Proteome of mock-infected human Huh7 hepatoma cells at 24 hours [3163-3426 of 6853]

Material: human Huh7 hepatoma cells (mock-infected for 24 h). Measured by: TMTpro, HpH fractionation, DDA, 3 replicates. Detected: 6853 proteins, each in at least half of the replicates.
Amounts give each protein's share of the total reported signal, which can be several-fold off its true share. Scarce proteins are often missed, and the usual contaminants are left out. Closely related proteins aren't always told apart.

- NPC2 NPC intracellular cholesterol transporter 2 [P61916] | 56 ppm
- EMC3 ER membrane protein complex subunit 3 [Q9P0I2] | 56 ppm
- PFDN1 Prefoldin subunit 1 [O60925] | 56 ppm
- SREBF2 Sterol regulatory element-binding protein 2 [Q12772] | 56 ppm
- HIP1 Huntingtin-interacting protein 1 [O00291] | 56 ppm
- MRPL38 Large ribosomal subunit protein mL38 [Q96DV4] | 56 ppm
- ESD S-formylglutathione hydrolase [P10768] | 56 ppm
- KDELR2 ER lumen protein-retaining receptor 2 [P33947] | 56 ppm
- ATP5MK ATP synthase F(0) complex subunit k, mitochondrial [Q96IX5] | 56 ppm
- AGPAT3 1-acyl-sn-glycerol-3-phosphate acyltransferase gamma [Q9NRZ7] | 56 ppm
- SNF8 Vacuolar-sorting protein SNF8 [Q96H20] | 56 ppm
- KRR1 KRR1 small subunit processome component homolog [Q13601] | 56 ppm
- CAMK1 Calcium/calmodulin-dependent protein kinase type 1 [Q14012] | 56 ppm
- TOMM22 Mitochondrial import receptor subunit TOM22 homolog [Q9NS69] | 56 ppm
- VTI1B Vesicle transport through interaction with t-SNAREs homolog 1B [Q9UEU0] | 56 ppm
- COPS7A COP9 signalosome complex subunit 7a [Q9UBW8] | 56 ppm
- KIAA2013 Uncharacterized protein KIAA2013 [Q8IYS2] | 56 ppm
- YTHDC2 3'-5' RNA helicase YTHDC2 [Q9H6S0] | 56 ppm
- TIPRL TIP41-like protein [O75663] | 56 ppm
- METTL14 N(6)-adenosine-methyltransferase non-catalytic subunit METTL14 [Q9HCE5] | 55 ppm
- KIN DNA/RNA-binding protein KIN17 [O60870] | 55 ppm
- DDAH1 N(G),N(G)-dimethylarginine dimethylaminohydrolase 1 [O94760] | 55 ppm
- ELMO2 Engulfment and cell motility protein 2 [Q96JJ3] | 55 ppm
- ADPGK ADP-dependent glucokinase [Q9BRR6] | 55 ppm
- UQCR10 Cytochrome b-c1 complex subunit 9 [Q9UDW1] | 55 ppm
- EXOSC7 Exosome complex component RRP42 [Q15024] | 55 ppm
- MRPL10 Large ribosomal subunit protein uL10m [Q7Z7H8] | 55 ppm
- HELZ Probable helicase with zinc finger domain [P42694] | 55 ppm
- CDC42EP1 Cdc42 effector protein 1 [Q00587] | 55 ppm
- EXOSC9 Exosome complex component RRP45 [Q06265] | 55 ppm
- HSPG2 Basement membrane-specific heparan sulfate proteoglycan core protein [P98160] | 55 ppm
- GPX7 Glutathione peroxidase 7 [Q96SL4] | 55 ppm
- SH2D4A SH2 domain-containing protein 4A [Q9H788] | 55 ppm
- DLGAP4 Disks large-associated protein 4 [Q9Y2H0] | 55 ppm
- ADAM9 Disintegrin and metalloproteinase domain-containing protein 9 [Q13443] | 55 ppm
- CDK7 Cyclin-dependent kinase 7 [P50613] | 55 ppm
- CABIN1 Calcineurin-binding protein cabin-1 [Q9Y6J0] | 55 ppm
- RBPMS RNA-binding protein with multiple splicing [Q93062] | 55 ppm
- ARMCX3 Armadillo repeat-containing X-linked protein 3 [Q9UH62] | 55 ppm
- AMACR Alpha-methylacyl-CoA racemase [Q9UHK6] | 55 ppm
- BET1L BET1-like protein [Q9NYM9] | 55 ppm
- MARS2 Methionine--tRNA ligase, mitochondrial [Q96GW9] | 55 ppm
- SCFD2 Sec1 family domain-containing protein 2 [Q8WU76] | 55 ppm
- TRIP13 Pachytene checkpoint protein 2 homolog [Q15645] | 55 ppm
- NAT14 Probable N-acetyltransferase 14 [Q8WUY8] | 55 ppm
- POLD3 DNA polymerase delta subunit 3 [Q15054] | 55 ppm
- ABCC1 Multidrug resistance-associated protein 1 [P33527] | 55 ppm
- CLN5 Bis(monoacylglycero)phosphate synthase CLN5 [O75503] | 55 ppm
- LSM2 U6 snRNA-associated Sm-like protein LSm2 [Q9Y333] | 55 ppm
- VCPIP1 Deubiquitinating protein VCPIP1 [Q96JH7] | 55 ppm
- S100A10 Protein S100-A10 [P60903] | 55 ppm
- TMUB1 Transmembrane and ubiquitin-like domain-containing protein 1 [Q9BVT8] | 55 ppm
- GTPBP10 GTP-binding protein 10 [A4D1E9] | 54 ppm
- CERS6 Ceramide synthase 6 [Q6ZMG9] | 54 ppm
- SNX12 Sorting nexin-12 [Q9UMY4] | 54 ppm
- ARHGEF40 Rho guanine nucleotide exchange factor 40 [Q8TER5] | 54 ppm
- RAB22A Ras-related protein Rab-22A [Q9UL26] | 54 ppm
- NUDT16L1 Tudor-interacting repair regulator protein [Q9BRJ7] | 54 ppm
- MED24 Mediator of RNA polymerase II transcription subunit 24 [O75448] | 54 ppm
- SORBS1 Sorbin and SH3 domain-containing protein 1 [Q9BX66] | 54 ppm
- WDR74 WD repeat-containing protein 74 [Q6RFH5] | 54 ppm
- NACC1 Nucleus accumbens-associated protein 1 [Q96RE7] | 54 ppm
- SAP130 Histone deacetylase complex subunit SAP130 [Q9H0E3] | 54 ppm
- KLHL7 Kelch-like protein 7 [Q8IXQ5] | 54 ppm
- CECR2 Chromatin remodeling regulator CECR2 [Q9BXF3] | 54 ppm
- TACC3 Transforming acidic coiled-coil-containing protein 3 [Q9Y6A5] | 54 ppm
- TXNDC17 Thioredoxin domain-containing protein 17 [Q9BRA2] | 54 ppm
- TMEM165 Putative divalent cation/proton antiporter TMEM165 [Q9HC07] | 54 ppm
- ERCC2 General transcription and DNA repair factor IIH helicase subunit XPD [P18074] | 54 ppm
- FOCAD Focadhesin [Q5VW36] | 54 ppm
- GPX4 Phospholipid hydroperoxide glutathione peroxidase GPX4 [P36969] | 54 ppm
- CCDC137 Coiled-coil domain-containing protein 137 [Q6PK04] | 54 ppm
- KPNA4 Importin subunit alpha-3 [O00629] | 54 ppm
- MAGEB2 Melanoma-associated antigen B2 [O15479] | 54 ppm
- PRC1 Protein regulator of cytokinesis 1 [O43663] | 54 ppm
- GFM2 Ribosome-releasing factor 2, mitochondrial [Q969S9] | 54 ppm
- STAG1 Cohesin subunit SA-1 [Q8WVM7] | 54 ppm
- ABHD16A Phosphatidylserine lipase ABHD16A [O95870] | 54 ppm
- NUP43 Nucleoporin Nup43 [Q8NFH3] | 54 ppm
- TNFAIP2 Tumor necrosis factor alpha-induced protein 2 [Q03169] | 54 ppm
- ATAD1 Outer mitochondrial transmembrane helix translocase [Q8NBU5] | 54 ppm
- AGXT2 Alanine--glyoxylate aminotransferase 2, mitochondrial [Q9BYV1] | 54 ppm
- EIF4E2 Eukaryotic translation initiation factor 4E type 2 [O60573] | 54 ppm
- ATR Serine/threonine-protein kinase ATR [Q13535] | 54 ppm
- GCLC Glutamate--cysteine ligase catalytic subunit [P48506] | 53 ppm
- TTC27 Tetratricopeptide repeat protein 27 [Q6P3X3] | 53 ppm
- WASH2P WAS protein family homolog 2 [Q6VEQ5] | 53 ppm
- RBM47 RNA-binding protein 47 [A0AV96] | 53 ppm
- CDC34 Ubiquitin-conjugating enzyme E2 R1 [P49427] | 53 ppm
- LTV1 Protein LTV1 homolog [Q96GA3] | 53 ppm
- H2AC25 Histone H2A type 3 [Q7L7L0] | 53 ppm
- TRMU Mitochondrial tRNA-specific 2-thiouridylase 1 [O75648] | 53 ppm
- SULT2A1 Sulfotransferase 2A1 [Q06520] | 53 ppm
- NCK1 SH2/SH3 adapter protein NCK1 [P16333] | 53 ppm
- CCZ1B Vacuolar fusion protein CCZ1 homolog B [P86790] | 53 ppm
- MTA3 Metastasis-associated protein MTA3 [Q9BTC8] | 53 ppm
- PUS7L Pseudouridylate synthase PUS7L [Q9H0K6] | 53 ppm
- SLC26A6 Solute carrier family 26 member 6 [Q9BXS9] | 53 ppm
- NDUFAF1 Complex I intermediate-associated protein 30, mitochondrial [Q9Y375] | 53 ppm
- GNAI2 Guanine nucleotide-binding protein G(i) subunit alpha-2 [P04899] | 53 ppm
- AARSD1 Alanyl-tRNA editing protein Aarsd1 [Q9BTE6] | 53 ppm
- SMIM12 Small integral membrane protein 12 [Q96EX1] | 53 ppm
- WRNIP1 ATPase WRNIP1 [Q96S55] | 53 ppm
- HIRA Protein HIRA [P54198] | 53 ppm
- TAPT1 Transmembrane anterior posterior transformation protein 1 homolog [Q6NXT6] | 53 ppm
- MICU1 Calcium uptake protein 1, mitochondrial [Q9BPX6] | 53 ppm
- SHC1 SHC-transforming protein 1 [P29353] | 53 ppm
- AUH Methylglutaconyl-CoA hydratase, mitochondrial [Q13825] | 53 ppm
- CCS Copper chaperone for superoxide dismutase [O14618] | 53 ppm
- FARS2 Phenylalanine--tRNA ligase, mitochondrial [O95363] | 53 ppm
- CSTF2 Cleavage stimulation factor subunit 2 [P33240] | 53 ppm
- GSN Gelsolin [P06396] | 53 ppm
- TAF4 Transcription initiation factor TFIID subunit 4 [O00268] | 53 ppm
- MAP2K6 Dual specificity mitogen-activated protein kinase kinase 6 [P52564] | 53 ppm
- SLC39A7 Zinc transporter SLC39A7 [Q92504] | 53 ppm
- CLP1 Polyribonucleotide 5'-hydroxyl-kinase Clp1 [Q92989] | 53 ppm
- MICAL3 [F-actin]-monooxygenase MICAL3 [Q7RTP6] | 53 ppm
- WDR37 WD repeat-containing protein 37 [Q9Y2I8] | 53 ppm
- AGPAT1 1-acyl-sn-glycerol-3-phosphate acyltransferase alpha [Q99943] | 53 ppm
- ARID3B AT-rich interactive domain-containing protein 3B [Q8IVW6] | 52 ppm
- MRI1 Methylthioribose-1-phosphate isomerase [Q9BV20] | 52 ppm
- COQ8A Atypical kinase COQ8A, mitochondrial [Q8NI60] | 52 ppm
- SIRPA Tyrosine-protein phosphatase non-receptor type substrate 1 [P78324] | 52 ppm
- ELL RNA polymerase II elongation factor ELL [P55199] | 52 ppm
- TRIM56 E3 ubiquitin-protein ligase TRIM56 [Q9BRZ2] | 52 ppm
- ARIH2 E3 ubiquitin-protein ligase ARIH2 [O95376] | 52 ppm
- TUBB4A Tubulin beta-4A chain [P04350] | 52 ppm
- ARMH3 Armadillo-like helical domain-containing protein 3 [Q5T2E6] | 52 ppm
- L2HGDH L-2-hydroxyglutarate dehydrogenase, mitochondrial [Q9H9P8] | 52 ppm
- TDP2 Tyrosyl-DNA phosphodiesterase 2 [O95551] | 52 ppm
- AURKB Aurora kinase B [Q96GD4] | 52 ppm
- CDC16 Cell division cycle protein 16 homolog [Q13042] | 52 ppm
- ATG7 Ubiquitin-like modifier-activating enzyme ATG7 [O95352] | 52 ppm
- HNF1A Hepatocyte nuclear factor 1-alpha [P20823] | 52 ppm
- CAPNS1 Calpain small subunit 1 [P04632] | 52 ppm
- MAEA E3 ubiquitin-protein transferase MAEA [Q7L5Y9] | 52 ppm
- FRRS1 Ferric-chelate reductase 1 [Q6ZNA5] | 52 ppm
- NUB1 NEDD8 ultimate buster 1 [Q9Y5A7] | 52 ppm
- SMC5 Structural maintenance of chromosomes protein 5 [Q8IY18] | 52 ppm
- KAT7 Histone acetyltransferase KAT7 [O95251] | 52 ppm
- SHMT1 Serine hydroxymethyltransferase, cytosolic [P34896] | 52 ppm
- WDR91 WD repeat-containing protein 91 [A4D1P6] | 52 ppm
- USE1 Vesicle transport protein USE1 [Q9NZ43] | 52 ppm
- UBL4A Ubiquitin-like protein 4A [P11441] | 52 ppm
- DNPEP Aspartyl aminopeptidase [Q9ULA0] | 52 ppm
- YES1 Tyrosine-protein kinase Yes [P07947] | 52 ppm
- PTGR2 Prostaglandin reductase 2 [Q8N8N7] | 52 ppm
- CD276 CD276 antigen [Q5ZPR3] | 52 ppm
- RAB34 Ras-related protein Rab-34 [Q9BZG1] | 52 ppm
- GABARAPL2 Gamma-aminobutyric acid receptor-associated protein-like 2 [P60520] | 52 ppm
- PDPK1 3-phosphoinositide-dependent protein kinase 1 [O15530] | 52 ppm
- DNAJB4 DnaJ homolog subfamily B member 4 [Q9UDY4] | 51 ppm
- GOLGA1 Golgin subfamily A member 1 [Q92805] | 51 ppm
- ZNF687 Zinc finger protein 687 [Q8N1G0] | 51 ppm
- TP53I3 Quinone oxidoreductase PIG3 [Q53FA7] | 51 ppm
- HSPBP1 Hsp70-binding protein 1 [Q9NZL4] | 51 ppm
- COX15 Heme A synthase COX15 [Q7KZN9] | 51 ppm
- LYPLA1 Acyl-protein thioesterase 1 [O75608] | 51 ppm
- FNBP4 Formin-binding protein 4 [Q8N3X1] | 51 ppm
- BEND3 BEN domain-containing protein 3 [Q5T5X7] | 51 ppm
- SPRYD4 SPRY domain-containing protein 4 [Q8WW59] | 51 ppm
- BOLA2 BolA-like protein 2 [Q9H3K6] | 51 ppm
- RPLP1 Large ribosomal subunit protein P1 [P05386] | 51 ppm
- SCAMP4 Secretory carrier-associated membrane protein 4 [Q969E2] | 51 ppm
- RSU1 Ras suppressor protein 1 [Q15404] | 51 ppm
- CDK13 Cyclin-dependent kinase 13 [Q14004] | 51 ppm
- PPP2R5D Serine/threonine-protein phosphatase 2A 56 kDa regulatory subunit delta isoform [Q14738] | 51 ppm
- MIOS GATOR2 complex protein MIOS [Q9NXC5] | 51 ppm
- C2CD5 C2 domain-containing protein 5 [Q86YS7] | 51 ppm
- PPOX Protoporphyrinogen oxidase [P50336] | 51 ppm
- RALYL RNA-binding Raly-like protein [Q86SE5] | 51 ppm
- SPTLC3 Serine palmitoyltransferase 3 [Q9NUV7] | 51 ppm
- SNRPC U1 small nuclear ribonucleoprotein C [P09234] | 51 ppm
- ISG20L2 Interferon-stimulated 20 kDa exonuclease-like 2 [Q9H9L3] | 51 ppm
- NDUFB4 NADH dehydrogenase [ubiquinone] 1 beta subcomplex subunit 4 [O95168] | 51 ppm
- PAWR PRKC apoptosis WT1 regulator protein [Q96IZ0] | 51 ppm
- RIOX1 Ribosomal oxygenase 1 [Q9H6W3] | 51 ppm
- DYNLL2 Dynein light chain 2, cytoplasmic [Q96FJ2] | 51 ppm
- SLC16A7 Monocarboxylate transporter 2 [O60669] | 51 ppm
- ABCB6 ATP-binding cassette sub-family B member 6 [Q9NP58] | 51 ppm
- PTPRK Receptor-type tyrosine-protein phosphatase kappa [Q15262] | 51 ppm
- ABCD1 ATP-binding cassette sub-family D member 1 [P33897] | 51 ppm
- ENOPH1 Enolase-phosphatase E1 [Q9UHY7] | 51 ppm
- LNPEP Leucyl-cystinyl aminopeptidase [Q9UIQ6] | 51 ppm
- HSD11B2 11-beta-hydroxysteroid dehydrogenase type 2 [P80365] | 51 ppm
- RAP1GDS1 Rap1 GTPase-GDP dissociation stimulator 1 [P52306] | 51 ppm
- SETDB1 Histone-lysine N-methyltransferase SETDB1 [Q15047] | 51 ppm
- HOMER3 Homer protein homolog 3 [Q9NSC5] | 51 ppm
- MRPS18B Small ribosomal subunit protein mS40 [Q9Y676] | 51 ppm
- SMG9 Nonsense-mediated mRNA decay factor SMG9 [Q9H0W8] | 51 ppm
- ATP2B4 Plasma membrane calcium-transporting ATPase 4 [P23634] | 50 ppm
- UFM1 Ubiquitin-fold modifier 1 [P61960] | 50 ppm
- ARHGEF11 Rho guanine nucleotide exchange factor 11 [O15085] | 50 ppm
- FAM210A Protein FAM210A [Q96ND0] | 50 ppm
- ARL2 ADP-ribosylation factor-like protein 2 [P36404] | 50 ppm
- PURB Transcriptional regulator protein Pur-beta [Q96QR8] | 50 ppm
- MGAT4A Alpha-1,3-mannosyl-glycoprotein 4-beta-N-acetylglucosaminyltransferase A [Q9UM21] | 50 ppm
- ALG6 Dolichyl pyrophosphate Man9GlcNAc2 alpha-1,3-glucosyltransferase [Q9Y672] | 50 ppm
- VPS25 Vacuolar protein-sorting-associated protein 25 [Q9BRG1] | 50 ppm
- IMP4 U3 small nucleolar ribonucleoprotein protein IMP4 [Q96G21] | 50 ppm
- UBQLN1 Ubiquilin-1 [Q9UMX0] | 50 ppm
- MRPL2 Large ribosomal subunit protein uL2m [Q5T653] | 50 ppm
- JPT1 Jupiter microtubule associated homolog 1 [Q9UK76] | 50 ppm
- UBN2 Ubinuclein-2 [Q6ZU65] | 50 ppm
- SCML2 Sex comb on midleg-like protein 2 [Q9UQR0] | 50 ppm
- PARP2 Poly [ADP-ribose] polymerase 2 [Q9UGN5] | 50 ppm
- GGA1 ADP-ribosylation factor-binding protein GGA1 [Q9UJY5] | 50 ppm
- HMGCR 3-hydroxy-3-methylglutaryl-coenzyme A reductase [P04035] | 50 ppm
- FKBP1A Peptidyl-prolyl cis-trans isomerase FKBP1A [P62942] | 50 ppm
- WDFY1 WD repeat and FYVE domain-containing protein 1 [Q8IWB7] | 50 ppm
- HMOX1 Heme oxygenase 1 [P09601] | 50 ppm
- IMP3 U3 small nucleolar ribonucleoprotein protein IMP3 [Q9NV31] | 50 ppm
- MAP3K7 Mitogen-activated protein kinase kinase kinase 7 [O43318] | 50 ppm
- PPP1R2 Protein phosphatase inhibitor 2 [P41236] | 50 ppm
- BRD1 Bromodomain-containing protein 1 [O95696] | 50 ppm
- HPF1 Histone PARylation factor 1 [Q9NWY4] | 50 ppm
- FABP3 Fatty acid-binding protein, heart [P05413] | 50 ppm
- COQ5 2-methoxy-6-polyprenyl-1,4-benzoquinol methylase, mitochondrial [Q5HYK3] | 50 ppm
- UGGT2 UDP-glucose:glycoprotein glucosyltransferase 2 [Q9NYU1] | 50 ppm
- EPN1 Epsin-1 [Q9Y6I3] | 50 ppm
- RPAP1 RNA polymerase II-associated protein 1 [Q9BWH6] | 50 ppm
- MRPL4 Large ribosomal subunit protein uL4m [Q9BYD3] | 50 ppm
- KIDINS220 Kinase D-interacting substrate of 220 kDa [Q9ULH0] | 50 ppm
- SRPK2 SRSF protein kinase 2 [P78362] | 50 ppm
- PLK1 Serine/threonine-protein kinase PLK1 [P53350] | 50 ppm
- SDC2 Syndecan-2 [P34741] | 49 ppm
- SPG7 Mitochondrial inner membrane m-AAA protease component paraplegin [Q9UQ90] | 49 ppm
- WDR81 WD repeat-containing protein 81 [Q562E7] | 49 ppm
- EIF2D Eukaryotic translation initiation factor 2D [P41214] | 49 ppm
- TAOK1 Serine/threonine-protein kinase TAO1 [Q7L7X3] | 49 ppm
- SLAIN2 SLAIN motif-containing protein 2 [Q9P270] | 49 ppm
- PRORP Mitochondrial ribonuclease P catalytic subunit [O15091] | 49 ppm
- ZNF451 E3 SUMO-protein ligase ZNF451 [Q9Y4E5] | 49 ppm
- KNSTRN Small kinetochore-associated protein [Q9Y448] | 49 ppm
- ANKRD17 Ankyrin repeat domain-containing protein 17 [O75179] | 49 ppm
- GPAT4 Glycerol-3-phosphate acyltransferase 4 [Q86UL3] | 49 ppm
- DYNC1LI2 Cytoplasmic dynein 1 light intermediate chain 2 [O43237] | 49 ppm
- PPM1F Protein phosphatase 1F [P49593] | 49 ppm
- DNAJC21 DnaJ homolog subfamily C member 21 [Q5F1R6] | 49 ppm
- FXN Frataxin, mitochondrial [Q16595] | 49 ppm
- CCDC43 Coiled-coil domain-containing protein 43 [Q96MW1] | 49 ppm
- CEP192 Centrosomal protein of 192 kDa [Q8TEP8] | 49 ppm
- PFDN6 Prefoldin subunit 6 [O15212] | 49 ppm
- AASDHPPT L-aminoadipate-semialdehyde dehydrogenase-phosphopantetheinyl transferase [Q9NRN7] | 49 ppm
- GIPC1 PDZ domain-containing protein GIPC1 [O14908] | 49 ppm
- CCDC22 Coiled-coil domain-containing protein 22 [O60826] | 49 ppm
- ATM Serine-protein kinase ATM [Q13315] | 49 ppm
- NDUFB3 NADH dehydrogenase [ubiquinone] 1 beta subcomplex subunit 3 [O43676] | 49 ppm
- TXNRD2 Thioredoxin reductase 2, mitochondrial [Q9NNW7] | 49 ppm
- NEDD4L E3 ubiquitin-protein ligase NEDD4-like [Q96PU5] | 49 ppm
- DNAJB12 DnaJ homolog subfamily B member 12 [Q9NXW2] | 49 ppm
- CTSH Pro-cathepsin H [P09668] | 49 ppm
- IRF2BP1 Interferon regulatory factor 2-binding protein 1 [Q8IU81] | 49 ppm
- PSMD9 26S proteasome non-ATPase regulatory subunit 9 [O00233] | 49 ppm
- DCUN1D1 DCN1-like protein 1 [Q96GG9] | 49 ppm
- YAP1 Transcriptional coactivator YAP1 [P46937] | 49 ppm
- RELCH RAB11-binding protein RELCH [Q9P260] | 49 ppm
- DDA1 DET1- and DDB1-associated protein 1 [Q9BW61] | 49 ppm
- TMEM161A Transmembrane protein 161A [Q9NX61] | 49 ppm
- C11orf54 Ester hydrolase C11orf54 [Q9H0W9] | 49 ppm
- CLDN6 Claudin-6 [P56747] | 48 ppm
- REPS1 RalBP1-associated Eps domain-containing protein 1 [Q96D71] | 48 ppm
- MED1 Mediator of RNA polymerase II transcription subunit 1 [Q15648] | 48 ppm
- A1BG Alpha-1B-glycoprotein [P04217] | 48 ppm